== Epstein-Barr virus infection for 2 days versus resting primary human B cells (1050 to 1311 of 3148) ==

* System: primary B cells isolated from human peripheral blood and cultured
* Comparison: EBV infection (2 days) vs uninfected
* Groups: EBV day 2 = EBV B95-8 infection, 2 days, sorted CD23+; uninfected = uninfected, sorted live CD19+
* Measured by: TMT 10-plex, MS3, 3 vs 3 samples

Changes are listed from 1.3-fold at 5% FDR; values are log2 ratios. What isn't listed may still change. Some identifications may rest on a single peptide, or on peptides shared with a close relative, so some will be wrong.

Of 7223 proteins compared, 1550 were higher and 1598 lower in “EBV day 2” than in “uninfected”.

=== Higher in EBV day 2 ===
GZF1 (GDNF-inducible zinc finger protein 1) [Q9H116]: +1.0; TNFRSF8 (Tumor necrosis factor receptor superfamily member 8) [P28908]: +1.0; PUM3 (Pumilio homolog 3) [Q15397]: +1.0; TUBE1 (Tubulin epsilon chain) [Q9UJT0]: +1.0; PAPOLG (Poly(A) polymerase gamma) [Q9BWT3]: +0.9; SPATS2 (Spermatogenesis-associated serine-rich protein 2) [Q86XZ4]: +0.9; ETF1 (Eukaryotic peptide chain release factor subunit 1) [P62495]: +0.9; NAMPT (Nicotinamide phosphoribosyltransferase) [P43490]: +0.9; DNAAF5 (Dynein axonemal assembly factor 5) [Q86Y56]: +0.9; ATL2 (Atlastin-2) [Q8NHH9]: +0.9; CCSER1 (Serine-rich coiled-coil domain-containing protein 1) [Q9C0I3]: +0.9.
UBE2C (Ubiquitin-conjugating enzyme E2 C) [O00762]: +0.9; OTUD7B (OTU domain-containing protein 7B) [Q6GQQ9]: +0.9; FASTKD1 (FAST kinase domain-containing protein 1, mitochondrial) [Q53R41]: +0.9; ZNG1A (Zinc-regulated GTPase metalloprotein activator 1A) [Q9BRT8]: +0.9; GTSF1 (Gametocyte-specific factor 1) [Q8WW33]: +0.9; DGKE (Diacylglycerol kinase epsilon) [P52429]: +0.9; RPS7 (Small ribosomal subunit protein eS7) [P62081]: +0.9; SECISBP2 (Selenocysteine insertion sequence-binding protein 2) [Q96T21]: +0.9; IPO7 (Importin-7) [O95373]: +0.9; CDC7 (Cell division cycle 7-related protein kinase) [O00311]: +0.9; MYBL2 (Myb-related protein B) [P10244]: +0.9.
ZMIZ1 (Zinc finger MIZ domain-containing protein 1) [Q9ULJ6]: +0.9; PWP2 (Periodic tryptophan protein 2 homolog) [Q15269]: +0.9; RUNX3 (Runt-related transcription factor 3) [Q13761]: +0.9; CGAS (Cyclic GMP-AMP synthase) [Q8N884]: +0.9; FLVCR1 (Choline/ethanolamine transporter FLVCR1) [Q9Y5Y0]: +0.9; TRIM5 (Tripartite motif-containing protein 5) [Q9C035]: +0.9; NUDC (Nuclear migration protein nudC) [Q9Y266]: +0.9; LZTR1 (Leucine-zipper-like transcriptional regulator 1) [Q8N653]: +0.9; PSMG2 (Proteasome assembly chaperone 2) [Q969U7]: +0.9; GEMIN6 (Gem-associated protein 6) [Q8WXD5]: +0.9; SRPRA (Signal recognition particle receptor subunit alpha) [P08240]: +0.9.
BYSL (Bystin) [Q13895]: +0.9; LGMN (Legumain) [Q99538]: +0.9; AAGAB (Alpha- and gamma-adaptin-binding protein p34) [Q6PD74]: +0.9; POLR1H (DNA-directed RNA polymerase I subunit RPA12) [Q9P1U0]: +0.9; ZNFX1 (NFX1-type zinc finger-containing protein 1) [Q9P2E3]: +0.9; IFI30 (Gamma-interferon-inducible lysosomal thiol reductase) [P13284]: +0.9; HAGHL (Hydroxyacylglutathione hydrolase-like protein) [Q6PII5]: +0.9; SRC (Proto-oncogene tyrosine-protein kinase Src) [P12931]: +0.9; EPB41L5 (Band 4.1-like protein 5) [Q9HCM4]: +0.9; DNAJB14 (DnaJ homolog subfamily B member 14) [Q8TBM8]: +0.9; RETSAT (All-trans-retinol 13,14-reductase) [Q6NUM9]: +0.9.
FBXO30 (F-box only protein 30) [Q8TB52]: +0.9; GNL3L (Guanine nucleotide-binding protein-like 3-like protein) [Q9NVN8]: +0.9; CHD1 (Chromodomain-helicase-DNA-binding protein 1) [O14646]: +0.9; DHX30 (ATP-dependent RNA helicase DHX30) [Q7L2E3]: +0.9; HCCS (Holocytochrome c-type synthase) [P53701]: +0.9; TFDP1 (Transcription factor Dp-1) [Q14186]: +0.9; WDR35 (WD repeat-containing protein 35) [Q9P2L0]: +0.9; ACBD6 (Acyl-CoA-binding domain-containing protein 6) [Q9BR61]: +0.9; MDN1 (Midasin) [Q9NU22]: +0.9; ATXN10 (Ataxin-10) [Q9UBB4]: +0.9; EAF1 (ELL-associated factor 1) [Q96JC9]: +0.9.
MLF2 (Myeloid leukemia factor 2) [Q15773]: +0.9; RANGRF (Ran guanine nucleotide release factor) [Q9HD47]: +0.9; RBM47 (RNA-binding protein 47) [A0AV96]: +0.9; HSP90AA1 (Heat shock protein HSP 90-alpha) [P07900]: +0.9; APPBP2 (Amyloid protein-binding protein 2) [Q92624]: +0.9; TGS1 (Trimethylguanosine synthase) [Q96RS0]: +0.9; DNMT1 (DNA (cytosine-5)-methyltransferase 1) [P26358]: +0.9; SLC30A1 (Proton-coupled zinc antiporter SLC30A1) [Q9Y6M5]: +0.9; DHX58 (ATP-dependent RNA helicase DHX58) [Q96C10]: +0.9; ROMO1 (Reactive oxygen species modulator 1) [P60602]: +0.9; OBI1 (ORC ubiquitin ligase 1) [Q5W0B1]: +0.9.
DECR2 (Peroxisomal 2,4-dienoyl-CoA reductase [(3E)-enoyl-CoA-producing]) [Q9NUI1]: +0.9; RRP36 (Ribosomal RNA processing protein 36 homolog) [Q96EU6]: +0.9; RABEPK (Rab9 effector protein with kelch motifs) [Q7Z6M1]: +0.9; TBL3 (Transducin beta-like protein 3) [Q12788]: +0.9; MYBBP1A (Myb-binding protein 1A) [Q9BQG0]: +0.9; GIGYF2 (GRB10-interacting GYF protein 2) [Q6Y7W6]: +0.9; NOP14 (Nucleolar protein 14) [P78316]: +0.9; UTP14A (U3 small nucleolar RNA-associated protein 14 homolog A) [Q9BVJ6]: +0.9; ZNF267 (Zinc finger protein 267) [Q14586]: +0.9; DTWD1 (tRNA-uridine aminocarboxypropyltransferase 1) [Q8N5C7]: +0.9; GPCPD1 (Glycerophosphocholine phosphodiesterase GPCPD1) [Q9NPB8]: +0.9.
DPCD (Protein DPCD) [Q9BVM2]: +0.9; ZNF598 (E3 ubiquitin-protein ligase ZNF598) [Q86UK7]: +0.9; IMP3 (U3 small nucleolar ribonucleoprotein protein IMP3) [Q9NV31]: +0.9; POLA1 (DNA polymerase alpha catalytic subunit) [P09884]: +0.9; FTH1 (Ferritin heavy chain) [P02794]: +0.9; NLE1 (Notchless protein homolog 1) [Q9NVX2]: +0.9; LSM12 (Protein LSM12) [Q3MHD2]: +0.9; RFWD3 (E3 ubiquitin-protein ligase RFWD3) [Q6PCD5]: +0.9; SHPRH (E3 ubiquitin-protein ligase SHPRH) [Q149N8]: +0.9; JMJD6 (Bifunctional arginine demethylase and lysyl-hydroxylase JMJD6) [Q6NYC1]: +0.9; FBXL6 (F-box/LRR-repeat protein 6) [Q8N531]: +0.9.
NKIRAS1 (NF-kappa-B inhibitor-interacting Ras-like protein 1) [Q9NYS0]: +0.9; PDCD11 (Protein RRP5 homolog) [Q14690]: +0.9; ST6GAL1 (Beta-galactoside alpha-2,6-sialyltransferase 1) [P15907]: +0.9; LRRC59 (Leucine-rich repeat-containing protein 59) [Q96AG4]: +0.9; USP42 (Ubiquitin carboxyl-terminal hydrolase 42) [Q9H9J4]: +0.9; LARP4B (La-related protein 4B) [Q92615]: +0.9; GNL3 (Guanine nucleotide-binding protein-like 3) [Q9BVP2]: +0.9; WDR74 (WD repeat-containing protein 74) [Q6RFH5]: +0.9; RPF2 (Ribosome production factor 2 homolog) [Q9H7B2]: +0.9; RRM1 (Ribonucleoside-diphosphate reductase large subunit) [P23921]: +0.9; TMEM87A (Transmembrane protein 87A) [Q8NBN3]: +0.9.
DPH1 (2-(3-amino-3-carboxypropyl)histidine synthase subunit 1) [Q9BZG8]: +0.9; ZPR1 (Zinc finger protein ZPR1) [O75312]: +0.9; TCF25 (Ribosome quality control complex subunit TCF25) [Q9BQ70]: +0.9; CACUL1 (CDK2-associated and cullin domain-containing protein 1) [Q86Y37]: +0.9; GABARAPL2 (Gamma-aminobutyric acid receptor-associated protein-like 2) [P60520]: +0.9; HEATR1 (HEAT repeat-containing protein 1) [Q9H583]: +0.9; TOPORS (E3 ubiquitin-protein ligase Topors) [Q9NS56]: +0.9; CHORDC1 (Cysteine and histidine-rich domain-containing protein 1) [Q9UHD1]: +0.9; ACBD5 (Acyl-CoA-binding domain-containing protein 5) [Q5T8D3]: +0.9; RPS15A (Small ribosomal subunit protein uS8) [P62244]: +0.9; BRCA1 (Breast cancer type 1 susceptibility protein) [P38398]: +0.9.
HASPIN (Serine/threonine-protein kinase haspin) [Q8TF76]: +0.9; MAP7D3 (MAP7 domain-containing protein 3) [Q8IWC1]: +0.9; NOM1 (Nucleolar MIF4G domain-containing protein 1) [Q5C9Z4]: +0.9; G3BP2 (Ras GTPase-activating protein-binding protein 2) [Q9UN86]: +0.9; EEF1A2 (Elongation factor 1-alpha 2) [Q05639]: +0.9; GAS7 (Growth arrest-specific protein 7) [O60861]: +0.9; COX17 (Cytochrome c oxidase copper chaperone) [Q14061]: +0.9; GEN1 (Flap endonuclease GEN homolog 1) [Q17RS7]: +0.9; SSNA1 (Microtubule nucleation factor SSNA1) [O43805]: +0.9; LYRM7 (Complex III assembly factor LYRM7) [Q5U5X0]: +0.9; RACK1 (Small ribosomal subunit protein RACK1) [P63244]: +0.9.
FAM118B (Protein FAM118B) [Q9BPY3]: +0.9; QSER1 (Glutamine and serine-rich protein 1) [Q2KHR3]: +0.9; DDX18 (ATP-dependent RNA helicase DDX18) [Q9NVP1]: +0.9; RBM19 (Probable RNA-binding protein 19) [Q9Y4C8]: +0.9; CTIF (CBP80/20-dependent translation initiation factor) [O43310]: +0.9; NOL11 (Nucleolar protein 11) [Q9H8H0]: +0.9; POLR1A (DNA-directed RNA polymerase I subunit RPA1) [O95602]: +0.9; TK1 (Thymidine kinase, cytosolic) [P04183]: +0.9; EIF2AK1 (Eukaryotic translation initiation factor 2-alpha kinase 1) [Q9BQI3]: +0.9; DCTPP1 (dCTP pyrophosphatase 1) [Q9H773]: +0.9.

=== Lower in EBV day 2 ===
ING1 (Inhibitor of growth protein 1) [Q9UK53]: -0.7; GLOD4 (Glyoxalase domain-containing protein 4) [Q9HC38]: -0.7; MFSD11 (UNC93-like protein MFSD11) [O43934]: -0.7; HMGB1 (High mobility group protein B1) [P09429]: -0.7; PPP1R18 (Phostensin) [Q6NYC8]: -0.7; NIF3L1 (NIF3-like protein 1) [Q9GZT8]: -0.7; MYO1B (Unconventional myosin-Ib) [O43795]: -0.7; AKAP5 (A-kinase anchor protein 5) [P24588]: -0.7; BCKDHB (2-oxoisovalerate dehydrogenase subunit beta, mitochondrial) [P21953]: -0.7; FCHSD1 (F-BAR and double SH3 domains protein 1) [Q86WN1]: -0.7; SOS2 (Son of sevenless homolog 2) [Q07890]: -0.7.
GMFG (Glia maturation factor gamma) [O60234]: -0.7; CBX8 (Chromobox protein homolog 8) [Q9HC52]: -0.7; GANC (Neutral alpha-glucosidase C) [Q8TET4]: -0.7; ARHGAP15 (Rho GTPase-activating protein 15) [Q53QZ3]: -0.7; CYTH3 (Cytohesin-3) [O43739]: -0.7; PASK (PAS domain-containing serine/threonine-protein kinase) [Q96RG2]: -0.7; SPG7 (Mitochondrial inner membrane m-AAA protease component paraplegin) [Q9UQ90]: -0.7; CAMK2D (Calcium/calmodulin-dependent protein kinase type II subunit delta) [Q13557]: -0.7; GRK6 (G protein-coupled receptor kinase 6) [P43250]: -0.7; TMEM109 (Voltage-gated monoatomic cation channel TMEM109) [Q9BVC6]: -0.7; PMF1 (Polyamine-modulated factor 1) [Q6P1K2]: -0.7.
MICAL3 ([F-actin]-monooxygenase MICAL3) [Q7RTP6]: -0.7; SYNE2 (Nesprin-2) [Q8WXH0]: -0.7; RMDN2 (Regulator of microtubule dynamics protein 2) [Q96LZ7]: -0.7; IKBKB (Inhibitor of nuclear factor kappa-B kinase subunit beta) [O14920]: -0.7; NR3C1 (Glucocorticoid receptor) [P04150]: -0.7; DAAM1 (Disheveled-associated activator of morphogenesis 1) [Q9Y4D1]: -0.7; CCDC127 (Coiled-coil domain-containing protein 127) [Q96BQ5]: -0.7; CARMIL1 (F-actin-uncapping protein LRRC16A) [Q5VZK9]: -0.7; BRD3 (Bromodomain-containing protein 3) [Q15059]: -0.7; C2CD5 (C2 domain-containing protein 5) [Q86YS7]: -0.7; PCMT1 (Protein-L-isoaspartate(D-aspartate) O-methyltransferase) [P22061]: -0.7.
LIMK1 (LIM domain kinase 1) [P53667]: -0.7; TANGO2 (Transport and Golgi organization protein 2 homolog) [Q6ICL3]: -0.7; ABRAXAS1 (BRCA1-A complex subunit Abraxas 1) [Q6UWZ7]: -0.7; GLUD1 (Glutamate dehydrogenase 1, mitochondrial) [P00367]: -0.7; SYTL1 (Synaptotagmin-like protein 1) [Q8IYJ3]: -0.7; VPS13C (Intermembrane lipid transfer protein VPS13C) [Q709C8]: -0.7; TLE5 (TLE family member 5) [Q08117]: -0.7; DENND10 (DENN domain-containing protein 10) [Q8TCE6]: -0.7; MAP2 (Microtubule-associated protein 2) [P11137]: -0.7; CBR4 (3-oxoacyl-[acyl-carrier-protein] reductase) [Q8N4T8]: -0.7; OSGEP (tRNA N6-adenosine threonylcarbamoyltransferase) [Q9NPF4]: -0.7.
ZNF451 (E3 SUMO-protein ligase ZNF451) [Q9Y4E5]: -0.7; PRR12 (Proline-rich protein 12) [Q9ULL5]: -0.7; KDM4B (Lysine-specific demethylase 4B) [O94953]: -0.7; POC1B (POC1 centriolar protein homolog B) [Q8TC44]: -0.7; PDK1 ([Pyruvate dehydrogenase (acetyl-transferring)] kinase isozyme 1, mitochondrial) [Q15118]: -0.7; DOCK8 (Dedicator of cytokinesis protein 8) [Q8NF50]: -0.7; ACOT1 (Acyl-coenzyme A thioesterase 1) [Q86TX2]: -0.7; MBD1 (Methyl-CpG-binding domain protein 1) [Q9UIS9]: -0.7; NME3 (Nucleoside diphosphate kinase 3) [Q13232]: -0.7; SRGAP2 (SLIT-ROBO Rho GTPase-activating protein 2) [O75044]: -0.7; LMCD1 (LIM and cysteine-rich domains protein 1) [Q9NZU5]: -0.7.
NHERF1 (Na(+)/H(+) exchange regulatory cofactor NHE-RF1) [O14745]: -0.7; H4C1 (Histone H4) [P62805]: -0.7; PIP4K2A (Phosphatidylinositol 5-phosphate 4-kinase type-2 alpha) [P48426]: -0.7; ITPR1 (Inositol 1,4,5-trisphosphate-gated calcium channel ITPR1) [Q14643]: -0.7; CAB39L (Calcium-binding protein 39-like) [Q9H9S4]: -0.7; CORO1C (Coronin-1C) [Q9ULV4]: -0.7; SERPINB8 (Serpin B8) [P50452]: -0.7; MACROH2A1 (Core histone macro-H2A.1) [O75367]: -0.7; PRKCE (Protein kinase C epsilon type) [Q02156]: -0.7; TAGLN2 (Transgelin-2) [P37802]: -0.7; TCAF2 (TRPM8 channel-associated factor 2) [A6NFQ2]: -0.7.
ZNF512B (Zinc finger protein 512B) [Q96KM6]: -0.7; PTRHD1 (Putative peptidyl-tRNA hydrolase PTRHD1) [Q6GMV3]: -0.7; SSBP2 (Single-stranded DNA-binding protein 2) [P81877]: -0.7; HSDL2 (Hydroxysteroid dehydrogenase-like protein 2) [Q6YN16]: -0.7; ARHGEF5 (Rho guanine nucleotide exchange factor 5) [Q12774]: -0.7; DOCK10 (Dedicator of cytokinesis protein 10) [Q96BY6]: -0.7; PAN2 (PAN2-PAN3 deadenylation complex catalytic subunit PAN2) [Q504Q3]: -0.7; HACE1 (E3 ubiquitin-protein ligase HACE1) [Q8IYU2]: -0.7; ERP29 (Endoplasmic reticulum resident protein 29) [P30040]: -0.7; TRANK1 (TPR and ankyrin repeat-containing protein 1) [O15050]: -0.7; SOD1 (Superoxide dismutase [Cu-Zn]) [P00441]: -0.7.
TTC39B (Tetratricopeptide repeat protein 39B) [Q5VTQ0]: -0.7; UPF3A (Regulator of nonsense transcripts 3A) [Q9H1J1]: -0.7; MAZ (Myc-associated zinc finger protein) [P56270]: -0.7; PRKACB (cAMP-dependent protein kinase catalytic subunit beta) [P22694]: -0.7; FCSK (L-fucose kinase) [Q8N0W3]: -0.7; ARL6IP5 (PRA1 family protein 3) [O75915]: -0.7; NDUFB5 (NADH dehydrogenase [ubiquinone] 1 beta subcomplex subunit 5, mitochondrial) [O43674]: -0.7; BDH2 (Dehydrogenase/reductase SDR family member 6) [Q9BUT1]: -0.7; AKAP8L (A-kinase anchor protein 8-like) [Q9ULX6]: -0.7; HEBP2 (Heme-binding protein 2) [Q9Y5Z4]: -0.7; NEDD9 (Enhancer of filamentation 1) [Q14511]: -0.7.
NMNAT1 (Nicotinamide/nicotinic acid mononucleotide adenylyltransferase 1) [Q9HAN9]: -0.7; GSR (Glutathione reductase, mitochondrial) [P00390]: -0.7; SEPHS1 (Selenide, water dikinase 1) [P49903]: -0.7; ZC2HC1A (Zinc finger C2HC domain-containing protein 1A) [Q96GY0]: -0.7; SNRK (SNF-related serine/threonine-protein kinase) [Q9NRH2]: -0.7; GDPGP1 (GDP-D-glucose phosphorylase 1) [Q6ZNW5]: -0.7; TATDN3 (Deoxyribonuclease TATDN3) [Q17R31]: -0.7; CRLF3 (Cytokine receptor-like factor 3) [Q8IUI8]: -0.7; NNT (NAD(P) transhydrogenase, mitochondrial) [Q13423]: -0.7; ANKRD44 (Serine/threonine-protein phosphatase 6 regulatory ankyrin repeat subunit B) [Q8N8A2]: -0.7; THAP1 (THAP domain-containing protein 1) [Q9NVV9]: -0.7.
IGFBP2 (Insulin-like growth factor-binding protein 2) [P18065]: -0.7; SARS2 (Serine--tRNA ligase, mitochondrial) [Q9NP81]: -0.7; GMPR2 (GMP reductase 2) [Q9P2T1]: -0.7; DCPS (m7GpppX diphosphatase) [Q96C86]: -0.7; HAGH (Hydroxyacylglutathione hydrolase, mitochondrial) [Q16775]: -0.7; BLOC1S1 (Biogenesis of lysosome-related organelles complex 1 subunit 1) [P78537]: -0.7; TPM1 (Tropomyosin 1 (Alpha), isoform CRA_m) [H7BYY1]: -0.7; CEP135 (Centrosomal protein of 135 kDa) [Q66GS9]: -0.7; SSH1 (Protein phosphatase Slingshot homolog 1) [Q8WYL5]: -0.7; PITPNM1 (Membrane-associated phosphatidylinositol transfer protein 1) [O00562]: -0.7; RFX5 (DNA-binding protein RFX5) [P48382]: -0.7.
NGLY1 (Peptide-N(4)-(N-acetyl-beta-glucosaminyl)asparagine amidase) [Q96IV0]: -0.7; CAPNS1 (Calpain small subunit 1) [P04632]: -0.7; HYCC1 (Hyccin) [Q9BYI3]: -0.7; MCCC1 (Methylcrotonoyl-CoA carboxylase subunit alpha, mitochondrial) [Q96RQ3]: -0.7; TAPT1 (Transmembrane anterior posterior transformation protein 1 homolog) [Q6NXT6]: -0.7; CYFIP2 (Cytoplasmic FMR1-interacting protein 2) [Q96F07]: -0.7; ETFA (Electron transfer flavoprotein subunit alpha, mitochondrial) [P13804]: -0.7; TBC1D31 (TBC1 domain family member 31) [Q96DN5]: -0.7; ADK (Adenosine kinase) [P55263]: -0.7; EML3 (Echinoderm microtubule-associated protein-like 3) [Q32P44]: -0.7; OXR1 (Oxidation resistance protein 1) [Q8N573]: -0.7.
ARB2A (Cotranscriptional regulator ARB2A) [Q8WUF8]: -0.7; CBX1 (Chromobox protein homolog 1) [P83916]: -0.7; BLOC1S3 (Biogenesis of lysosome-related organelles complex 1 subunit 3) [Q6QNY0]: -0.7; MTM1 (Myotubularin) [Q13496]: -0.7; OSTF1 (Osteoclast-stimulating factor 1) [Q92882]: -0.7; DNAJB2 (DnaJ homolog subfamily B member 2) [P25686]: -0.7; GNG7 (Guanine nucleotide-binding protein G(I)/G(S)/G(O) subunit gamma-7) [O60262]: -0.7; SUCLG2 (Succinate--CoA ligase [GDP-forming] subunit beta, mitochondrial) [Q96I99]: -0.7; TRPT1 (tRNA 2'-phosphotransferase 1) [Q86TN4]: -0.7; DOP1B (Protein DOP1B) [Q9Y3R5]: -0.7.